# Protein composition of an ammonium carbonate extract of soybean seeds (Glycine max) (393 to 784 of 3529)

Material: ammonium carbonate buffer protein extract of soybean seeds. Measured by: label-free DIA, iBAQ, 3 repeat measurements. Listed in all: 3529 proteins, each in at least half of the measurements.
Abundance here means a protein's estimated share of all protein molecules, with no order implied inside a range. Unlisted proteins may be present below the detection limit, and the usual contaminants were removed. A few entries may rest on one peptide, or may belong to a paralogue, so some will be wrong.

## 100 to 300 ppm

| id | description |
| --- | --- |
| A0A0R0ERR0 | AAA+ ATPase domain-containing protein |
| A0A0R0ESZ9 | soluble epoxide hydrolase |
| A0A0R0KR16 | Small ribosomal subunit protein uS10 domain-containing protein |
| A0A0R4J410 | Obg-like ATPase 1 |
| C6SV78 | Ribosomal protein L15 |
| C6SW63 | 60S acidic ribosomal protein P1 |
| C6T069 | Uncharacterized protein |
| C6TIR2 | EF-hand domain-containing protein |
| C6TJH2 | Large ribosomal subunit protein uL6 alpha-beta domain-containing protein |
| GLYI-10 | Lactoylglutathione lyase |
| GLYMA_08G211700 | Phospholipase D |
| HSP90A2 | Histidine kinase/HSP90-like ATPase domain-containing protein |
| I1KNH4 | Pyrophosphate--fructose 6-phosphate 1-phosphotransferase subunit beta |
| I1L4B6 | 40S ribosomal protein S7 |
| K7K6E6 | chitinase |
| LOC100306505 | UspA domain-containing protein |
| LOC100500043 | 50S ribosomal protein L23, chloroplastic |
| LOC100500084 | monodehydroascorbate reductase (NADH) |
| LOC100527568 | EF-hand domain-containing protein |
| LOC100775828 | ornithine carbamoyltransferase |
| LOC100784561 | Peptidase A1 domain-containing protein |
| LOC100785668 | Ribosomal protein L5 eukaryotic C-terminal domain-containing protein |
| LOC100788717 | Sucrose synthase |
| LOC100791148 | Stress-response A/B barrel domain-containing protein |
| LOC100791764 | Uncharacterized protein |
| LOC100793908 | Enoyl reductase (ER) domain-containing protein |
| LOC100794728 | Oleosin |
| LOC100795844 | 11-beta-hydroxysteroid dehydrogenase-like 5 |
| LOC100799921 | Ketol-acid reductoisomerase |
| LOC100800454 | 50S ribosomal protein L12, chloroplastic |
| LOC100800659 | Alpha-1,4 glucan phosphorylase |
| LOC100801466 | Pyruvate kinase |
| LOC100802766 | Ribonuclease |
| LOC100803033 | 20 kDa chaperonin, chloroplastic |
| LOC100806500 | NADP-dependent oxidoreductase domain-containing protein |
| LOC100808133 | Proteasome subunit beta |
| LOC100808747 | Small ribosomal subunit protein eS1 |
| LOC100811402 | Malate dehydrogenase |
| LOC100813370 | T-complex protein 1 subunit gamma |
| LOC547748 | glucan endo-1,3-beta-D-glucosidase |
| P19976 | Ferritin-1, chloroplastic |
| Q5QJB6 | Plastid lipid-associated protein/fibrillin conserved domain-containing protein |
| SBP | Sucrose-binding protein |
| TIL | Temperature-induced lipocalin |
| TUFB1 | Elongation factor Tu, chloroplastic |

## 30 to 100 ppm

| gene or accession | name |
| --- | --- |
| A0A0R0EP44 | Uncharacterized protein |
| A0A0R0EXW6 | AAA+ ATPase domain-containing protein |
| A0A0R0FDK6 | Lysosomal Pro-X carboxypeptidase |
| A0A0R0FHA5 | Nucleosome assembly protein |
| A0A0R0FQN0 | Aspartate aminotransferase |
| A0A0R0FWT8 | peptidylprolyl isomerase |
| A0A0R0G1E5 | Uncharacterized protein |
| A0A0R0G3Y8 | 4-hydroxy-4-methyl-2-oxoglutarate aldolase |
| A0A0R0G3Z6 | Cupin type-1 domain-containing protein |
| A0A0R0GMQ7 | Proteasome subunit beta |
| A0A0R0GZ30 | Ribosomal protein L37 |
| A0A0R0GZP2 | Uncharacterized protein |
| A0A0R0HF31 | 14-3-3 protein SGF14o |
| A0A0R0HHB6 | 60S ribosomal protein L12 |
| A0A0R0HM17 | SKP1-like protein |
| A0A0R0I0B9 | KH type-2 domain-containing protein |
| A0A0R0IIR5 | protein-serine/threonine phosphatase |
| A0A0R0IQB1 | 60S ribosomal protein L32-1 |
| A0A0R0J154 | Uncharacterized protein |
| A0A0R0JAM3 | NAD(P)-binding domain-containing protein |
| A0A0R0JDW1 | Eukaryotic translation initiation factor 3 subunit L |
| A0A0R0JED2 | Protein CutA, chloroplastic |
| A0A0R0JKX7 | RNA helicase |
| A0A0R0JUR8 | AB hydrolase-1 domain-containing protein |
| A0A0R0JXL2 | Bifunctional inhibitor/plant lipid transfer protein/seed storage helical domain-containing protein |
| A0A0R0K2F0 | Ubiquitin carboxyl-terminal hydrolase |
| A0A0R0K5H8 | Puromycin-sensitive aminopeptidase |
| A0A0R0K5J9 | Reticulon-like protein |
| A0A0R0KNL8 | Histone H2A |
| A0A0R0KTG9 | AB hydrolase-1 domain-containing protein |
| A0A0R0L9H1 | CBM20 domain-containing protein |
| A0A0R4J3N3 | SHSP domain-containing protein |
| A0A0R4J3X4 | SHSP domain-containing protein |
| A0A0R4J4D0 | Ras-related protein Rab7 |
| A0A0R4J631 | Pyruvate kinase |
| A0A368UIF4 | protein disulfide-isomerase |
| A7VJA5 | T-complex protein 1 subunit delta |
| A9CPA7 | protein disulfide-isomerase |
| ACX1;2 | Acyl-coenzyme A oxidase |
| ALDH11A2 | NADP-dependent glyceraldehyde-3-phosphate dehydrogenase |
| ALDH5F1 | Succinate-semialdehyde dehydrogenase |
| ALDH7B2 | Aldehyde dehydrogenase family 7 member A1 |
| atpB | ATP synthase subunit beta, chloroplastic |
| B0M1A9 | acetyl-CoA C-acyltransferase |
| B3GJZ6 | Chilling-induced protein |
| BADH1 | aminobutyraldehyde dehydrogenase |
| BADH2 | aminobutyraldehyde dehydrogenase |
| C6SVE9 | Uncharacterized protein |
| C6SVF1 | Actin depolymerizing factor 1 |
| C6SVP2 | Prefoldin subunit 2 |
| C6SWA7 | Small ubiquitin-related modifier |
| C6SWE8 | Superoxide dismutase |
| C6SWG3 | 40S ribosomal protein S15 |
| C6SWR8 | Ribosomal protein eL8/eL30/eS12/Gadd45 domain-containing protein |
| C6SXH8 | Heme-binding protein 2-like |
| C6SXP4 | Ubiquitin-fold modifier 1 |
| C6SXR8 | MD-2-related lipid-recognition domain-containing protein |
| C6SXV7 | ACB domain-containing protein |
| C6SYE2 | DM2 domain-containing protein |
| C6SYH7 | Small nuclear ribonucleoprotein E |
| C6SYJ4 | Large ribosomal subunit protein uL15/eL18 domain-containing protein |
| C6SZ88 | Translocon-associated protein subunit beta |
| C6SZK3 | Glutathione peroxidase |
| C6SZW2 | E2 ubiquitin-conjugating enzyme |
| C6SZZ5 | Histone H2A |
| C6T0G7 | 40S ribosomal protein S8 |
| C6T2H2 | 40S ribosomal protein S7 |
| C6T336 | 40S ribosomal protein S17 |
| C6T3K4 | CBS domain-containing protein |
| C6T456 | Acyl carrier protein |
| C6T4F9 | Nucleoside diphosphate kinase |
| C6T7J5 | NADP-dependent oxidoreductase domain-containing protein |
| C6T7U7 | Peptidase A1 domain-containing protein |
| C6TA09 | S-formylglutathione hydrolase |
| C6TA60 | alcohol dehydrogenase |
| C6TBU3 | Translocon Sec61/SecY plug domain-containing protein |
| C6TF02 | Aminomethyltransferase |
| C6TG97 | Proteasome subunit alpha type |
| C6TGD9 | malate dehydrogenase |
| C6THU0 | AB hydrolase-1 domain-containing protein |
| C6TI64 | Small ribosomal subunit protein eS1 |
| C6TJL2 | PCI domain-containing protein |
| C6TK76 | Actin |
| C6TNU2 | Elongation factor 1-gamma |
| CAT4 | Catalase-4 |
| CBP | Putative calmodulin-binding protein |
| chalcone isomerase (CHI) | Chalcone-flavonone isomerase family protein |
| CYN | Cyanate hydratase |
| CYP24 | Peptidyl-prolyl cis-trans isomerase |
| D3Y5N8 | Glycosyltransferase |
| EF1BGAMMA4 | EF1Bgamma class glutathione S-transferase |
| G0WJI4 | aspartate-semialdehyde dehydrogenase |
| GF14C | 14-3-3-like protein C |
| GLYMA_03G146100 | Activator of Hsp90 ATPase AHSA1-like N-terminal domain-containing protein |
| GLYMA_03G260900 | Uncharacterized protein |
| GLYMA_04G099900 | 14-3-3 domain-containing protein |
| GLYMA_05G133500 | Peroxiredoxin |
| GLYMA_08G272400 | Uncharacterized protein |
| GLYMA_10G258500 | 40S ribosomal protein S29 |
| GLYMA_12G201900 | Small ribosomal subunit protein uS7 domain-containing protein |
| GLYMA_15G199600 | Extensin domain-containing protein |
| GLYMA_16G048100 | Alpha-mannosidase |
| GLYMA_16G066200 | Succinate dehydrogenase [ubiquinone] iron-sulfur subunit, mitochondrial |
| GLYMA_16G073600 | Enoyl reductase (ER) domain-containing protein |
| GLYMA_16G101200 | GRAM domain-containing protein |
| GLYMA_17G126700 | MI domain-containing protein |
| GLYMA_20G015400 | Carboxypeptidase |
| GmIF7MaT | Malonyl-CoA:isoflavone 7-O-glucoside-6''-O-malonyltransferase |
| GSTU28 | glutathione transferase |
| H4 | G.max mRNA from stress-induced gene (H4) |
| HGO1 | Homogentisate 1,2-dioxygenase |
| HSP23.9 | Low molecular weight heat shock protein Hsp23.9 |
| HSP26-A | Probable glutathione S-transferase |
| I1J574 | ATP citrate synthase |
| I1JA95 | Plectin/eS10 N-terminal domain-containing protein |
| I1JAV0 | Alpha/beta hydrolase fold-3 domain-containing protein |
| I1JDH6 | Small ribosomal subunit protein uS5 |
| I1JGK9 | 40S ribosomal protein S17 |
| I1JMZ3 | NAC-A/B domain-containing protein |
| I1JPN3 | Adenosine kinase |
| I1JRK8 | Proteasome subunit beta |
| I1JTZ0 | Aminopeptidase |
| I1JV68 | argininosuccinate lyase |
| I1JX24 | Uncharacterized protein |
| I1JXI9 | Proteasome subunit beta |
| I1JYA9 | Superoxide dismutase |
| I1JYG6 | NAC-A/B domain-containing protein |
| I1K0L7 | transaldolase |
| I1K6E7 | Plectin/eS10 N-terminal domain-containing protein |
| I1KG02 | Methylenetetrahydrofolate reductase |
| I1KH71 | Acetyltransferase component of pyruvate dehydrogenase complex |
| I1KI88 | E2 ubiquitin-conjugating enzyme |
| I1KKK0 | Proteasome subunit alpha type |
| I1KNE0 | lactoylglutathione lyase |
| I1KS65 | Adenosylhomocysteinase |
| I1KVU0 | V-type proton ATPase catalytic subunit A |
| I1KXF0 | Proteasome subunit beta |
| I1KYX3 | Uncharacterized protein |
| I1L0E5 | Ubiquitin-like domain-containing protein |
| I1L3P5 | Eukaryotic translation initiation factor 6 |
| I1L602 | Peroxisomal voltage-dependent anion-selective channel protein |
| I1L6A2 | isopentenyl-diphosphate Delta-isomerase |
| I1LAZ3 | Aspartic proteinase |
| I1LBM5 | Prefoldin subunit 4 |
| I1LC96 | Ureidoglycolate hydrolase |
| I1LIP5 | EF-hand domain-containing protein |
| I1LT58 | Nucleoid-associated protein |
| I1M8K6 | MPN domain-containing protein |
| I1MC31 | Histidine kinase/HSP90-like ATPase domain-containing protein |
| I1MCG6 | Embryo-specific protein 3 |
| I1MCX7 | Ribosomal eL28/Mak16 domain-containing protein |
| I1MDV8 | 3-hydroxyacyl-[acyl-carrier-protein] dehydratase FabZ |
| I1MFN6 | Uncharacterized protein |
| I1MJ34 | Glutathione S-transferase |
| I1MMI6 | 60S ribosomal protein L13 |
| I1MN82 | Serine protease EDA2 |
| I1N0K3 | Uncharacterized protein |
| I1N5E4 | Uncharacterized protein |
| I1NC18 | Glutathione synthetase |
| I1NC74 | Cupin type-2 domain-containing protein |
| I1NCA0 | chitinase |
| I1NCV4 | N-acyl-aliphatic-L-amino acid amidohydrolase |
| I1NJ23 | 60S ribosomal protein L22-2 |
| K7MB75 | Coatomer subunit epsilon |
| K7MVK8 | Uncharacterized protein |
| KTI-3 | Putative Kunitz trypsin protease inhibitor |
| LOC100305447 | Disease resistance protein/LRR protein-related protein |
| LOC100305517 | Glutaredoxin |
| LOC100305543 | PITH domain-containing protein |
| LOC100305558 | Peptide-methionine (R)-S-oxide reductase |
| LOC100305645 | Putative ribosomal protein S15 |
| LOC100305671 | 60S ribosomal protein L35 |
| LOC100305777 | Uncharacterized protein |
| LOC100305787 | Phytocyanin domain-containing protein |
| LOC100305798 | 60S ribosomal protein L34 |
| LOC100305857 | PITH domain-containing protein |
| LOC100305958 | Ribosomal protein L35A |
| LOC100306003 | Stress-response A/B barrel domain-containing protein |
| LOC100306133 | Lipocalin/cytosolic fatty-acid binding domain-containing protein |
| LOC100306258 | inorganic diphosphatase |
| LOC100306295 | Glutathione peroxidase |
| LOC100499735 | Prefoldin subunit 1 |
| LOC100499742 | 60S ribosomal protein L31 |
| LOC100499796 | ATP synthase subunit O, mitochondrial |
| LOC100499879 | Thioredoxin domain-containing protein |
| LOC100499921 | Ribosomal eL28/Mak16 domain-containing protein |
| LOC100499938 | Plant basic secretory protein (BSP) family protein |
| LOC100499941 | GPI-anchored protein |
| LOC100500420 | HTH cro/C1-type domain-containing protein |
| LOC100500609 | Thioredoxin domain-containing protein |
| LOC100500613 | Mitochondrial import inner membrane translocase subunit |
| LOC100527288 | Uncharacterized protein |
| LOC100527532 | Fructose-bisphosphate aldolase |
| LOC100527822 | Tubulin-specific chaperone A |
| LOC100527938 | Succinate--CoA ligase |
| LOC100775182 | Enoyl reductase (ER) domain-containing protein |
| LOC100775287 | Serpin domain-containing protein |
| LOC100775472 | 60S ribosomal protein L7a |
| LOC100776541 | 5-methyltetrahydropteroyltriglutamate--homocysteine S-methyltransferase |
| LOC100776634 | oligopeptidase A |
| LOC100777319 | Uncharacterized protein |
| LOC100777447 | cysteine--tRNA ligase |
| LOC100777515 | Phosphoribulokinase |
| LOC100777663 | GH18 domain-containing protein |
| LOC100777703 | Glutaredoxin domain-containing protein |
| LOC100778071 | Uncharacterized protein |
| LOC100778495 | Xylulose kinase |
| LOC100778506 | Aconitate hydratase |
| LOC100778672 | J domain-containing protein |
| LOC100779078 | NADP-dependent oxidoreductase domain-containing protein |
| LOC100779764 | Large ribosomal subunit protein uL4 C-terminal domain-containing protein |
| LOC100779791 | T-complex protein 1 subunit eta |
| LOC100780308 | Uncharacterized protein |
| LOC100780325 | Uncharacterized protein |
| LOC100780473 | NAD(+) diphosphatase |
| LOC100781297 | Probable voltage-gated potassium channel subunit beta |
| LOC100781445 | 18 kDa seed maturation protein |
| LOC100781537 | RanBD1 domain-containing protein |
| LOC100781743 | RNA helicase |
| LOC100781853 | Aldose 1-epimerase |
| LOC100783173 | malate dehydrogenase |
| LOC100784108 | Bifunctional inhibitor/plant lipid transfer protein/seed storage helical domain-containing protein |
| LOC100784139 | NADP-dependent oxidoreductase domain-containing protein |
| LOC100784577 | Beta-adaptin-like protein |
| LOC100784610 | STI1/HOP DP domain-containing protein |
| LOC100785157 | Thioredoxin-like protein Clot |
| LOC100785490 | Superoxide dismutase |
| LOC100785671 | 26S proteasome non-ATPase regulatory subunit 5 |
| LOC100785689 | CBS domain-containing protein |
| LOC100786617 | Clathrin heavy chain |
| LOC100787024 | Uncharacterized protein |
| LOC100787058 | Tubulin alpha chain |
| LOC100787099 | Desiccation-related protein PCC13-62 |
| LOC100788249 | SHSP domain-containing protein |
| LOC100788418 | Eukaryotic translation initiation factor 3 subunit E |
| LOC100788547 | RWD domain-containing protein |
| LOC100789296 | MI domain-containing protein |
| LOC100789860 | Protein transport protein SEC23 |
| LOC100789914 | protein-serine/threonine phosphatase |
| LOC100790249 | Dienelactone hydrolase domain-containing protein |
| LOC100790358 | Glycosyltransferase |
| LOC100790605 | asparagine--tRNA ligase |
| LOC100791865 | Dipeptidylpeptidase IV N-terminal domain-containing protein |
| LOC100792095 | Uncharacterized protein |
| LOC100792563 | Beta-ureidopropionase |
| LOC100792737 | Probable 6-phosphogluconolactonase |
| LOC100793494 | CCT-theta |
| LOC100793982 | 60S ribosomal protein L27 |
| LOC100794481 | Ribonuclease |
| LOC100794780 | T-complex protein 1 subunit beta |
| LOC100796103 | 6-phosphogluconate dehydrogenase, decarboxylating |
| LOC100796190 | Phospholipase/carboxylesterase/thioesterase domain-containing protein |
| LOC100796274 | Triose-phosphate isomerase |
| LOC100797294 | Anthocyanin acyltransferase |
| LOC100797867 | dihydropyrimidinase |
| LOC100798465 | Co-chaperone protein p23 |
| LOC100799124 | RRM domain-containing protein |
| LOC100799358 | Triosephosphate isomerase, chloroplastic |
| LOC100799613 | Eukaryotic translation initiation factor 3 subunit D |
| LOC100799779 | 26S proteasome non-ATPase regulatory subunit 2 homolog |
| LOC100800076 | Subtilisin inhibitor 1 |
| LOC100800376 | CBS domain-containing protein |
| LOC100800698 | Stromal 70 kDa heat shock-related protein, chloroplastic |
| LOC100800863 | Pyrophosphate--fructose 6-phosphate 1-phosphotransferase subunit alpha |
| LOC100800904 | ATP citrate synthase |
| LOC100801977 | glucose-6-phosphate 1-epimerase |
| LOC100802480 | Phosphoglycerate kinase |
| LOC100802570 | Uncharacterized protein |
| LOC100802730 | phosphoglucomutase (alpha-D-glucose-1,6-bisphosphate-dependent) |
| LOC100802854 | Proteasome subunit alpha type |
| LOC100803116 | DJ-1/PfpI domain-containing protein |
| LOC100803139 | ATP-dependent 6-phosphofructokinase |
| LOC100804624 | Xylose isomerase |
| LOC100804632 | dihydropyrimidine dehydrogenase (NADP(+)) |
| LOC100804943 | Short-chain dehydrogenase/reductase |
| LOC100805203 | Eukaryotic translation initiation factor 3 subunit C |
| LOC100806082 | serine--tRNA ligase |
| LOC100806168 | Carbamoyl phosphate synthase small chain, chloroplastic |
| LOC100806281 | NAD-dependent epimerase/dehydratase domain-containing protein |
| LOC100806458 | non-reducing end alpha-L-arabinofuranosidase |
| LOC100807008 | Uridine 5'-monophosphate synthase |
| LOC100807464 | AAA+ ATPase domain-containing protein |
| LOC100807501 | Alpha-1,4 glucan phosphorylase |
| LOC100807796 | Aminotransferase class I/classII large domain-containing protein |
| LOC100807957 | ATP-dependent 6-phosphofructokinase |
| LOC100808498 | Importin subunit alpha |
| LOC100808966 | LysM domain-containing protein |
| LOC100809809 | 3-oxoacyl-[acyl-carrier-protein] reductase |
| LOC100809872 | Oleosin |
| LOC100809988 | Peptidase A1 domain-containing protein |
| LOC100810476 | glycine--tRNA ligase |
| LOC100810692 | 26S proteasome regulatory subunit RPN7 |
| LOC100810842 | 3-deoxy-8-phosphooctulonate synthase |
| LOC100810846 | Glutathione reductase |
| LOC100811577 | aspartate--tRNA ligase |
| LOC100811755 | Glutamine cyclotransferase |
| LOC100811946 | T-complex protein 1 subunit zeta |
| LOC100811963 | GRAM domain-containing protein |
| LOC100812652 | threonine--tRNA ligase |
| LOC100812783 | AAA+ ATPase domain-containing protein |
| LOC100812935 | SHSP domain-containing protein |
| LOC100813658 | Ig-like domain-containing protein |
| LOC100813682 | Enoyl reductase (ER) domain-containing protein |
| LOC100813795 | Vacuolar protein sorting-associated protein 26A |
| LOC100813906 | Malate synthase |
| LOC100814135 | Non-specific lipid-transfer protein |
| LOC100814162 | Ubiquitin receptor RAD23 |
| LOC100814379 | PCI domain-containing protein |
| LOC100814757 | aspartate-semialdehyde dehydrogenase |
| LOC100814825 | Hyaluronan/mRNA-binding protein domain-containing protein |
| LOC100814972 | adenylate kinase |
| LOC100815230 | 3-hydroxyisobutyryl-CoA hydrolase |
| LOC100815570 | Uncharacterized protein |
| LOC100815649 | Glyceraldehyde-3-phosphate dehydrogenase |
| LOC100816064 | NADP-dependent oxidoreductase domain-containing protein |
| LOC100816306 | PdxS/SNZ N-terminal domain-containing protein |
| LOC100816763 | proline--tRNA ligase |
| LOC100816776 | STI1 domain-containing protein |
| LOC100816984 | Dehydrin |
| LOC100817323 | T-complex protein 1 subunit epsilon |
| LOC100817490 | ATP phosphoribosyltransferase |
| LOC100817666 | Uncharacterized protein |
| LOC100817735 | UspA domain-containing protein |
| LOC100818028 | transketolase |
| LOC100818544 | Chaperonin CPN60-2, mitochondrial |
| LOC100819222 | NADH-cytochrome b5 reductase |
| LOC100819278 | Late embryogenesis abundant protein |
| LOC100819843 | UDP-glucuronate decarboxylase |
| LOC100820155 | 2,3-bisphosphoglycerate-independent phosphoglycerate mutase |
| LOC547643 | 5-methyltetrahydropteroyltriglutamate--homocysteine S-methyltransferase |
| O23960 | Biotin carboxylase |
| OAS-TL1 | Cysteine synthase |
| P04670 | Uricase-2 isozyme 1 |
| P17817 | Pyrroline-5-carboxylate reductase |
| P22177 | Proliferating cell nuclear antigen |
| P26585 | HMG1/2-like protein |
| P50346 | Large ribosomal subunit protein uL10 |
| PARP3 | Protein ADP-ribosyltransferase PARP3 |
| PPC1 | Phosphoenolpyruvate carboxylase |
| Q9FQD3 | glutathione transferase |
| Q9FQF3 | glutathione transferase |
| Q9ZTZ3 | Reticulon-like protein |
| SAD1 | Acyl-[acyl-carrier-protein] desaturase |
| SFERH-2 | Ferritin |
| SODB | Superoxide dismutase [Fe], chloroplastic |
| STS | Stachyose synthase |
| TCTP | Translationally-controlled tumor protein homolog |